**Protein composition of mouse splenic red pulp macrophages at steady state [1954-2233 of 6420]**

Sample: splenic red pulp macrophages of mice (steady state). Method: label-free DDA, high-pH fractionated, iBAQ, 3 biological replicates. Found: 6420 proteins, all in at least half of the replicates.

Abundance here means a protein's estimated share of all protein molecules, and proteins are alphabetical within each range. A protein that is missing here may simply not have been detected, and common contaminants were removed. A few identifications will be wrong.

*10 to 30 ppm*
Gene name,Accession
Abcd1,P48410
Abhd16a,Q9Z1Q2
Acin1,Q9JIX8
Acot8,P58137
Acp6,Q8BP40
Adam10,O35598
Ado,Q6PDY2
Afg3l2,Q8JZQ2
Agps,Q8C0I1
Ahcyl2,Q68FL4
Akr1c13,Q8VC28
Ankfy1,Q810B6
Ankrd44,B2RXR6
Anpep,P97449
Ap3d1,O54774
Ap3s1,Q9DCR2
Apoc1,P34928
Apoo,Q9DCZ4
Aprt,P08030
Araf,P04627
Arglu1,Q3UL36
Arhgap30,Q640N3
Arhgef1,Q61210
Arhgef6,Q8K4I3
Arl2,Q9D0J4
Arpc1a,Q9R0Q6
Atad1,Q9D5T0
Atp13a1,Q9EPE9
Atp2a3,Q64518
Atp6ap1,Q9R1Q9
Bag1,Q60739
Baz1b,Q9Z277
Bcas3,Q8CCN5
Bcl2l13,P59017
Bin1,O08539
Blmh,Q8R016
Bola2,Q8BGS2
Borcs7,Q9CRC6
Brcc3,P46737
Btf3l4,Q9CQH7
Bzw1,Q9CQC6
Bzw2,Q91VK1
C3,P01027
Camk1,Q91YS8
Capn2,O08529
Cbfb,Q08024
Ccdc22,Q9JIG7
Cdk5rap3,Q99LM2
Chchd6,Q91VN4
Chn2,Q80XD1
Chordc1,Q9D1P4
Clcn7,O70496
Cnot10,Q8BH15
Col1a1,P11087
Col6a1,Q04857
Cops5,O35864
Cpox,P36552
Cpsf3,Q9QXK7
Cr1l,Q64735
Crk,Q64010
Ctnnd1,P30999
Cttn,Q60598
Cyp20a1,Q8BKE6
Cyp4v2,Q9DBW0
Ddx46,Q569Z5
Dera,Q91YP3
Dhodh,O35435
Dnajc19,Q9CQV7
Dnm1l,Q8K1M6
Dok3,Q9QZK7
Dpf2,Q61103
Dtymk,P97930
Ebna1bp2,Q9D903
Emc3,Q99KI3
Emc4,Q9CZX9
Eogt,Q8BYW9
Eprs1,Q8CGC7
Exosc1,Q9DAA6
Exosc6,Q8BTW3
Exosc7,Q9D0M0
Exosc8,Q9D753
Exosc9,Q9JHI7
FAM120A,Q6A0A9
Fcgr2,P08101
Fcrl1,Q8R4Y0
Flii,Q9JJ28
Fmnl1,Q9JL26
Fmnl2,A2APV2
Fndc3a,Q8BX90
Frmd4b,Q920B0
Fxr1,Q61584
Galk2,Q68FH4
Gars1,Q9CZD3
Gart,Q64737
Gatd1,Q8BFQ8
Gclm,O09172
Gga3,Q8BMI3
Ghitm,Q91VC9
Gla,P51569
Glmp,Q9JHJ3
Glrx5,Q80Y14
Gna12,P27600
Gsdmd,Q9D8T2
Gstt2,Q61133
Guk1,Q64520
Hcfc1,Q61191
Ier3ip1,Q9CR20
Ifi205b,Q08619
Ifitm2,Q99J93
Igf1,P05017
Ighg2c,P01864
Igkv12-44,A0A140T8M2
Igkv6-15,A0A140T8M5
Igkv9-120,P01639
Inf2,Q0GNC1
Ipo5,Q8BKC5
Irak4,Q8R4K2
Irgm2,A0A140LIF8
Iscu,Q9D7P6
Itga9,B8JK39
Itgav,P43406
Jpt2,Q6PGH2
Kctd12b,Q8C7J6
Klc1,O88447
Lcn2,P11672
Limd2,Q8BGB5
Lrrc57,Q9D1G5
Lrrfip1,Q3UZ39
Lsm12,Q9D0R8
Macrod1,Q922B1
Mafb,P54841
Mars1,Q68FL6
Mast4,Q811L6
Mbd2,Q9Z2E1
Mboat7,Q8CHK3
Mlycd,Q99J39
Mmaa,Q8C7H1
Mmgt1,Q8K273
Mob4,Q6PEB6
Mospd2,Q9CWP6
Mpst,Q99J99
Mrpl18,Q9CQL5
Mrpl50,Q8VDT9
Mrps23,Q8VE22
Mug1,P28665
Myg1,Q9JK81
Myl9,Q9CQ19
Ndufb1,P0DN34
Nfu1,Q9QZ23
Nhp2,Q9CRB2
Nme1,P15532
Nnt,Q61941
Nomo1,Q6GQT9
Nop2,Q922K7
Nploc4,P60670
Npm3,Q9CPP0
Nup205,B9EJ54
Nup58,Q8R332
Nup98,Q6PFD9
Ociad1,Q9CRD0
Odr4,Q4PJX1
Oxsm,Q9D404
Pafah1b3,Q61205
Parvb,Q9ES46
Parvg,Q9ERD8
Pcmt1,P23506
Pdhx,Q8BKZ9
Pdk3,Q922H2
Pecam1,Q08481
Pigs,Q6PD26
Pigt,Q8BXQ2
Pilrb2,Q2YFS1
Pip4p2,Q9CZX7
Pirb,P97484
Pnn,O35691
Poglut3,G5E897
Poldip2,Q91VA6
Polr2d,Q9D7M8
Polr2g,P62488
Polr2j,O08740
Pou2f1,P25425
Ppie,Q9QZH3
Ppp1r18,Q8BQ30
Ppp5c,Q60676
Prex1,Q69ZK0
Prkaa1,Q5EG47
Prkag1,O54950
Prkcd,P28867
Prpsap2,Q8R574
Psen2,Q61144
Psip1,Q99JF8
Psmd7,P26516
Ptgr2,Q8VDQ1
Pus10,Q9D3U0
Rab39a,Q8BHD0
Rad21,Q61550
Rala,P63321
Ranbp2,Q9ERU9
Rbm17,Q8JZX4
Rhot1,Q8BG51
Ripk1,Q60855
Rnaseh2a,Q9CWY8
Rnf13,O54965
Rnps1,Q99M28
Rpia,P47968
S100a10,P08207
Scamp2,Q9ERN0
Scly,Q9JLI6
Sec11c,Q9D8V7
Sec23b,Q9D662
Selenoh,Q3UQA7
Selenot,P62342
Serpina1c/Serpina1a,Q00896
Slc16a10,Q3U9N9
Slc25a45,Q8CFJ7
Slc35b2,Q91ZN5
Slc38a7,Q8BWH0
Slc7a8,Q9QXW9
Smarca4,Q3TKT4
Smarcb1,Q9Z0H3
Smarcd2,Q99JR8
Smarce1,O54941
Smu1,Q3UKJ7
Sntb2,Q61235
Snw1,Q9CSN1
Snx18,Q91ZR2
Snx27,Q3UHD6
Sort1,Q6PHU5
Sptan1,P16546
Sptlc2,P97363
Srrm1,Q52KI8
Stat3,P42227
Stk38,Q91VJ4
Stk39,Q9Z1W9
Strn,O55106
Stt3b,Q3TDQ1
Stx11,Q9D3G5
Stxbp3,Q60770
Tars1,Q9D0R2
Tbc1d15,Q9CXF4
Tbc1d2b,Q3U0J8
Themis2,Q91YX0
Thoc7,Q7TMY4
Timd4,Q6U7R4
Tm6sf1,P58749
Tm9sf4,Q8BH24
Tmbim6,Q9D2C7
Tmcc3,Q8R310
Tmem106b,Q80X71
Tmem126a,Q9D8Y1
Tmem160,Q9D938
Tmx2,Q9D710
Tns3,Q5SSZ5
Tor1b,Q9ER41
Tor4a,Q8BH02
Tpp2,Q64514
Tra2a,Q6PFR5
Tradd,Q3U0V2
Trappc6b,Q9D289
Trpv2,Q9WTR1
Tsfm,Q9CZR8
Tsnax,Q9QZE7
Tspan13,Q9D8C2
Tubb1,A2AQ07
U2surp,Q6NV83
Ubqln1,Q8R317
Uchl3/Uchl4,Q9JKB1
Ufl1,Q8CCJ3
Upf1,Q9EPU0
Vps25,Q9CQ80
Vps26b,Q8C0E2
Vps33a,Q9D2N9
Vps39,Q8R5L3
Vps45,P97390
Vtn,P29788
Wbp2,P97765
Wdr12,Q9JJA4
Wdr18,Q4VBE8
Wdr82,Q8BFQ4
Ythdf3,Q8BYK6